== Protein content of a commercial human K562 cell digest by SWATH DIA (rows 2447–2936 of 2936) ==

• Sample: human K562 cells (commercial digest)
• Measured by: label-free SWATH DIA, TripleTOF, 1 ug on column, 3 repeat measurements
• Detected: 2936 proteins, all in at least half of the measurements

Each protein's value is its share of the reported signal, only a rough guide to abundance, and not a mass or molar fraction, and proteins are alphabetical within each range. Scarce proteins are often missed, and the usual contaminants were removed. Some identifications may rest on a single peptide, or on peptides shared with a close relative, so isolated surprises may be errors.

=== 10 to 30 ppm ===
AAGAB [Q6PD74]; ABRAXAS2 [Q15018]; AFDN [P55196]; AGFG1 [P52594]; ALDH4A1 [P30038]; ALKBH5 [Q6P6C2]; ANAPC13 [Q9BS18]; APOBEC3B [Q9UH17]; ARF6 [P62330]; ARHGAP17 [Q68EM7]; ARL2 [P36404]; ARPC3 [O15145]; ASL [P04424]; ASPSCR1 [Q9BZE9]; ATG12 [O94817]; ATG7 [O95352]; BABAM1 [Q9NWV8]; BAG4 [O95429]; BAZ1B [Q9UIG0]; BCL7A [Q4VC05]; BCS1L [Q9Y276]; BLM [P54132]; BLTP3A [Q6BDS2]; C11orf54 [Q9H0W9]; C17orf75 [Q9HAS0]; C1orf122 [Q6ZSJ8]; CASP9 [P55211]; CAST [P20810]; CCDC25 [Q86WR0]; CCNT1 [O60563].
CCNY [Q8ND76]; CD81 [P60033]; CDAN1 [Q8IWY9]; CDC123 [O75794]; CDC20 [Q12834]; CDC27 [P30260]; CDC40 [O60508]; CDCA5 [Q96FF9]; CDK12 [Q9NYV4]; CENPF [P49454]; CEP135 [Q66GS9]; CEP170 [Q5SW79]; CETN3 [O15182]; CIAO2B [Q9Y3D0]; CIT [O14578]; CIZ1 [Q9ULV3]; CLASP1 [Q7Z460]; CLPP [Q16740]; CMC1 [Q7Z7K0]; CNOT11 [Q9UKZ1]; CNOT6L [Q96LI5]; COASY [Q13057]; CPT1A [P50416]; CTCF [P49711]; CTU2 [Q2VPK5]; CYFIP1 [Q7L576]; DAB2 [P98082]; DBR1 [Q9UK59]; DCAF1 [Q9Y4B6]; DCP1A [Q9NPI6].
DDAH2 [O95865]; DDHD2 [O94830]; DDI2 [Q5TDH0]; DDX50 [Q9BQ39]; DHCR7 [Q9UBM7]; DHX33 [Q9H6R0]; DHX37 [Q8IY37]; DNAJC11 [Q9NVH1]; DNAJC21 [Q5F1R6]; DNM3 [Q9UQ16]; DNPH1 [O43598]; DOCK8 [Q8NF50]; DPH1 [Q9BZG8]; DPP7 [Q9UHL4]; DR1 [Q01658]; DSCC1 [Q9BVC3]; DTD1 [Q8TEA8]; DYNC1LI2 [O43237]; EDC3 [Q96F86]; EIF3M [Q7L2H7]; EIF4E2 [O60573]; ELP4 [Q96EB1]; EPN1 [Q9Y6I3]; ERI1 [Q8IV48]; ESRRA [P11474]; ETNK1 [Q9HBU6]; EXOC3 [O60645]; EXOC5 [O00471]; EXOSC3 [Q9NQT5]; FAM114A2 [Q9NRY5].
FLYWCH2 [Q96CP2]; FN3K [Q9H479]; FN3KRP [Q9HA64]; FOXP4 [Q8IVH2]; FSAF1 [Q8NDD1]; GADD45GIP1 [Q8TAE8]; GBF1 [Q92538]; GEMIN8 [Q9NWZ8]; GINS3 [Q9BRX5]; GNAS [Q5JWF2]; GNB2 [P62879]; GNPAT [O15228]; GON7 [Q9BXV9]; GOPC [Q9HD26]; GPALPP1 [Q8IXQ4]; GRIPAP1 [Q4V328]; GTF2E1 [P29083]; GTF3C1 [Q12789]; GYS1 [P13807]; HAUS5 [O94927]; HAUS7 [Q99871]; HDAC6 [Q9UBN7]; HERC4 [Q5GLZ8]; HEXIM1 [O94992]; HIBADH [P31937]; HINT2 [Q9BX68]; HIRIP3 [Q9BW71]; HSP90AA4P [Q58FG1]; ICAM1 [P05362]; IFI30 [P13284].
INTS1 [Q8N201]; IRF2BP1 [Q8IU81]; IWS1 [Q96ST2]; KCMF1 [Q9P0J7]; KIF14 [Q15058]; KIF22 [Q14807]; KNOP1 [Q1ED39]; KTI12 [Q96EK9]; LAMP2 [P13473]; LARS2 [Q15031]; LIMS1 [P48059]; LYN [P07948]; MACF1 [Q9UPN3]; MAGI1 [Q96QZ7]; MAP7D1 [Q3KQU3]; MARCKSL1 [P49006]; MAVS [Q7Z434]; MCCC1 [Q96RQ3]; MCCC2 [Q9HCC0]; MDN1 [Q9NU22]; ME2 [P23368]; MEAK7 [Q6P9B6]; MED12 [Q93074]; MED23 [Q9ULK4]; MED4 [Q9NPJ6]; MED6 [O75586]; MLF2 [Q15773]; MLLT1 [Q03111]; MMUT [P22033]; MNAT1 [P51948].
MPC2 [O95563]; MRGBP [Q9NV56]; MRPL19 [P49406]; MRPL24 [Q96A35]; MRPS12 [O15235]; MRPS25 [P82663]; MRRF [Q96E11]; MT-CO1 [P00395]; MTHFD2 [P13995]; MYO18A [Q92614]; NBAS [A2RRP1]; NCAPH2 [Q6IBW4]; NCK1 [P16333]; NDUFA2 [O43678]; NEDD8 [Q15843]; NES [P48681]; NFKBIE [O00221]; NFS1 [Q9Y697]; NISCH [Q9Y2I1]; NR2C2AP [Q86WQ0]; NT5DC2 [Q9H857]; NUDT2 [P50583]; NUDT3 [O95989]; NUF2 [Q9BZD4]; ORC2 [Q13416]; OTUD5 [Q96G74]; P3H1 [Q32P28]; PANK4 [Q9NVE7]; PARG [Q86W56]; PARN [O95453].
PCF11 [O94913]; PDCD4 [Q53EL6]; PDLIM4 [P50479]; PDPK1 [O15530]; PDXP [Q96GD0]; PGP [A6NDG6]; PITPNA [Q00169]; PMPCA [Q10713]; PNKP [Q96T60]; PNPLA2 [Q96AD5]; POLA2 [Q14181]; POLR2G [P62487]; POLR2I [P36954]; POLR2J2 [Q9GZM3]; POLR3A [O14802]; PPP3R1 [P63098]; PPP4R3B [Q5MIZ7]; PRCP [P42785]; PRDX3 [P30048]; PRKD2 [Q9BZL6]; PRMT7 [Q9NVM4]; PTPN7 [P35236]; PYCARD [Q9ULZ3]; PYM1 [Q9BRP8]; QTRT1 [Q9BXR0]; RAB27A [P51159]; RALA [P11233]; RBBP6 [Q7Z6E9]; RECQL5 [O94762]; RER1 [O15258].
RILP [Q96NA2]; RILPL1 [Q5EBL4]; RIMOC1 [A6NDU8]; RINT1 [Q6NUQ1]; RIOX2 [Q8IUF8]; RNF14 [Q9UBS8]; RNF214 [Q8ND24]; RNGTT [O60942]; RP2 [O75695]; RPRD1A [Q96P16]; RPS26 [P62854]; RPS7 [P62081]; RSF1 [Q96T23]; RSRC1 [Q96IZ7]; S100P [P25815]; SAPCD2 [Q86UD0]; SASS6 [Q6UVJ0]; SBNO1 [A3KN83]; SCAF11 [Q99590]; SCAMP2 [O15127]; SEC23A [Q15436]; SEC63 [Q9UGP8]; SENP3 [Q9H4L4]; SH3BP1 [Q9Y3L3]; SH3GLB1 [Q9Y371]; SHTN1 [A0MZ66]; SIPA1 [Q96FS4]; SKA1 [Q96BD8]; SLC25A4 [P12235]; SLC29A1 [Q99808].
SLC7A1 [P30825]; SP3 [Q02447]; SPR [P35270]; SPTLC1 [O15269]; STAMBP [O95630]; STAT2 [P52630]; STRN3 [Q13033]; STX3 [Q13277]; STXBP1 [P61764]; STXBP3 [O00186]; TAF6 [P49848]; TAL1 [P17542]; TBK1 [Q9UHD2]; TBPL1 [P62380]; TDP2 [O95551]; TECR [Q9NZ01]; TEX10 [Q9NXF1]; TFAP4 [Q01664]; TIMELESS [Q9UNS1]; TIMM23 [O14925]; TIMMDC1 [Q9NPL8]; TMED5 [Q9Y3A6]; TMEM106B [Q9NUM4]; TMEM30A [Q9NV96]; TONSL [Q96HA7]; TOP2A [P11388]; TOX4 [O94842]; TRAPPC6B [Q86SZ2]; TRIP12 [Q14669]; TRIR [Q9BQ61].
TSC22D2 [O75157]; TSEN34 [Q9BSV6]; TUBGCP4 [Q9UGJ1]; UBE2H [P62256]; UBE4A [Q14139]; UBE4B [O95155]; UBFD1 [O14562]; UBL7 [Q96S82]; UBQLN1 [Q9UMX0]; UBQLN2 [Q9UHD9]; UBR2 [Q8IWV8]; UBXN4 [Q92575]; URI1 [O94763]; USF1 [P22415]; USP19 [O94966]; USP8 [P40818]; UTP15 [Q8TED0]; UTP23 [Q9BRU9]; VAMP2 [P63027]; VIRMA [Q69YN4]; VKORC1L1 [Q8N0U8]; VPS26B [Q4G0F5]; VTI1A [Q96AJ9]; WAC [Q9BTA9]; WASHC2A [Q641Q2]; WASHC4 [Q2M389]; WIPF2 [Q8TF74]; XAB2 [Q9HCS7]; XPO4 [Q9C0E2]; YARS2 [Q9Y2Z4].
YLPM1 [P49750]; YTHDC2 [Q9H6S0]; YTHDF1 [Q9BYJ9]; YY1 [P25490]; ZCCHC3 [Q9NUD5]; ZMYM4 [Q5VZL5]; ZNF609 [O15014]; ZWILCH [Q9H900].

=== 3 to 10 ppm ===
ACSL4 [O60488]; ACTC1 [P68032]; ADA [P00813]; AFG2B [Q9BVQ7]; AIDA [Q96BJ3]; AKT2 [P31751]; AMPD3 [Q01432]; AP3S1 [Q92572]; ARK2N [Q96B23]; ARRB2 [P32121]; ASCC2 [Q9H1I8]; ATAD3B [Q5T9A4]; ATG16L1 [Q676U5].
ATG9A [Q7Z3C6]; ATP6V0A1 [Q93050]; AVL9 [Q8NBF6]; B2M [P61769]; BAIAP2L1 [Q9UHR4]; CCDC8 [Q9H0W5]; CDK7 [P50613]; CFAP20 [Q9Y6A4]; COMMD10 [Q9Y6G5]; COMMD3 [Q9UBI1]; COMMD9 [Q9P000]; COX15 [Q7KZN9]; CPPED1 [Q9BRF8].
CTDSPL2 [Q05D32]; DESI1 [Q6ICB0]; DHX29 [Q7Z478]; DIP2B [Q9P265]; E4F1 [Q66K89]; EAPP [Q56P03]; ECT2 [Q9H8V3]; EHBP1L1 [Q8N3D4]; EIF4G3 [O43432]; ERCC2 [P18074]; ERCC6L [Q2NKX8]; ERLIN1 [O75477]; EXOC1 [Q9NV70].
EYA3 [Q99504]; FADS1 [O60427]; FAM118A [Q9NWS6]; FAM210B [Q96KR6]; FANCD2 [Q9BXW9]; FLAD1 [Q8NFF5]; FTO [Q9C0B1]; FUCA1 [P04066]; GPN3 [Q9UHW5]; GSE1 [Q14687]; GTF2E2 [P29084]; GTF3C4 [Q9UKN8]; GTF3C6 [Q969F1].
H3-3A [P84243]; HAUS2 [Q9NVX0]; HDAC7 [Q8WUI4]; HDDC3 [Q8N4P3]; HERC1 [Q15751]; HIGD1A [Q9Y241]; HMBOX1 [Q6NT76]; INTS4 [Q96HW7]; INTS8 [Q75QN2]; IRF3 [Q14653]; KATNA1 [O75449]; KIFC1 [Q9BW19]; KMT2A [Q03164].
KMT2D [O14686]; KNTC1 [P50748]; MAGEA1 [P43355]; MAP2K7 [O14733]; MAP3K4 [Q9Y6R4]; MAP4K4 [O95819]; MAPKAPK2 [P49137]; MARCKS [P29966]; MCRIP2 [Q9BUT9]; METTL13 [Q8N6R0]; MGA [Q8IWI9]; MMS22L [Q6ZRQ5]; MON1B [Q7L1V2].
MPC1 [Q9Y5U8]; MRPL23 [Q16540]; MT-ND4 [P03905]; MTA1 [Q13330]; MZT2A [Q6P582]; NBEAL2 [Q6ZNJ1]; NCAPD3 [P42695]; NCDN [Q9UBB6]; NDUFA5 [Q16718]; NDUFA9 [Q16795]; NDUFV2 [P19404]; NFKB2 [Q00653]; NMNAT1 [Q9HAN9].
NSD2 [O96028]; NUDCD3 [Q8IVD9]; NUSAP1 [Q9BXS6]; PANX1 [Q96RD7]; PATL1 [Q86TB9]; PHKA2 [P46019]; PPAN [Q9NQ55]; PPFIA1 [Q13136]; PPP1R12A [O14974]; PPP1R14A [Q96A00]; PPP4R1 [Q8TF05]; PPP4R3A [Q6IN85]; PRKACA [P17612].
PRMT6 [Q96LA8]; PRPF38B [Q5VTL8]; PRPSAP1 [Q14558]; PRUNE1 [Q86TP1]; PSMD7 [P51665]; PSMG4 [Q5JS54]; PTGR2 [Q8N8N7]; PTPN12 [Q05209]; RAB4A [P20338]; RABEPK [Q7Z6M1]; RAD9A [Q99638]; RARS2 [Q5T160]; RCHY1 [Q96PM5].
RING1 [Q06587]; RPP30 [P78346]; RRBP1 [Q9P2E9]; RREB1 [Q92766]; RRM2B [Q7LG56]; RSBN1 [Q5VWQ0]; RSU1 [Q15404]; SALL2 [Q9Y467]; SAMD4B [Q5PRF9]; SAMHD1 [Q9Y3Z3]; SCLY [Q96I15]; SEC23IP [Q9Y6Y8]; SEC61B [P60468].
SELENOO [Q9BVL4]; SHCBP1 [Q8NEM2]; SHMT1 [P34896]; SLC6A6 [P31641]; SMC6 [Q96SB8]; SNAPIN [O95295]; SNRPB2 [P08579]; SPTAN1 [Q13813]; SRPK2 [P78362]; SSR1 [P43307]; STX4 [Q12846]; TASOR [Q9UK61]; TGOLN2 [O43493].
TJP2 [Q9UDY2]; TLK2 [Q86UE8]; TRIM56 [Q9BRZ2]; UBE3C [Q15386]; UBN1 [Q9NPG3]; UFL1 [O94874]; VCPIP1 [Q96JH7]; VPS18 [Q9P253]; VPS28 [Q9UK41]; VPS35L [Q7Z3J2]; WDR46 [O15213]; WDR62 [O43379]; XPO6 [Q96QU8].
ZNF316 [A6NFI3]; ZNF330 [Q9Y3S2]; ZNG1A [Q9BRT8]; ZYG11B [Q9C0D3].

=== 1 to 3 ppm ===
ARFGEF1 [Q9Y6D6]; C22orf39 [Q6P5X5]; CDK2AP1 [O14519]; DHX8 [Q14562]; FADD [Q13158]; GFM2 [Q969S9]; H4C1 [P62805]; IKZF1 [Q13422]; KAT7 [O95251]; MAGED2 [Q9UNF1]; MEIS2 [O14770]; MLLT11 [Q13015]; MLX [Q9UH92]; PHLDB1 [Q86UU1]; SEPTIN1 [Q8WYJ6]; STK39 [Q9UEW8]; STX17 [P56962]; TAF8 [Q7Z7C8].
USP16 [Q9Y5T5]; ZFP91 [Q96JP5]; ZHX1 [Q9UKY1].

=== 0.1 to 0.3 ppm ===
KIF13A [Q9H1H9].